== U5 small nuclear ribonucleoprotein TSSC4 (tssc4) in Danio rerio ==

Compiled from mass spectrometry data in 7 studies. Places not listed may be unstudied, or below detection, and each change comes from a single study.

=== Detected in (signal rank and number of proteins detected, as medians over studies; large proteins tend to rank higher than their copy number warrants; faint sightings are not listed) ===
  retina	rank 200 of 1300 (1 study)
  brain	rank 380 of 800 (1 study)
  embryo	rank 2400 of 5700 (2 studies)
  larval trunk	rank 2400 of 5700 (1 study)
  liver	rank 2500 of 5200 (1 study)
  atrium	rank 2700 of 5300 (1 study)
  ventricle	rank 2800 of 5000 (1 study)